Coiled-coil domain containing 6 (CCDC6), Bos taurus

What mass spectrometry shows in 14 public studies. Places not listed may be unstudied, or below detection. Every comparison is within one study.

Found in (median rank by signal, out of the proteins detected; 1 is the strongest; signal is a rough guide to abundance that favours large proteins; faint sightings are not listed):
* embryo: rank 410 of 1700 (1 study)
* 8-12 cell embryo: rank 450 of 1600 (1 study)
* arcuate nucleus: rank 920 of 4300 (1 study)
* 4-6 cell embryo: rank 710 of 1600 (1 study)
* testis: rank 1300 of 4400 (1 study)
* rumen epithelium: rank 1300 of 3000 (1 study)
* submandibular gland: rank 1300 of 3100 (1 study)
* MDBK cells (Bos taurus with Caprine alphaherpesvirus 1): rank 1500 of 3100 (1 study)
* MDBK cells: rank 1600 of 3100 (1 study)
* anterior pituitary: rank 2100 of 3800 (1 study)
* myoblasts: rank 2500 of 4800 (1 study)
* kidney: rank 2800 of 5200 (1 study)
* granulosa cells: rank 2900 of 4100 (1 study)

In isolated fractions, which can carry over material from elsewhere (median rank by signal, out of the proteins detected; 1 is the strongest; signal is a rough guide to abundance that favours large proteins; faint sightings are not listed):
* lens cortex, soluble fraction: rank 160 of 710 (1 study)
* uterine fluid, extracellular vesicles: rank 360 of 2100 (1 study)
* lens cortex, insoluble fraction: rank 360 of 1200 (1 study)
* oviduct, decellularized extracellular matrix: rank 630 of 2500 (1 study)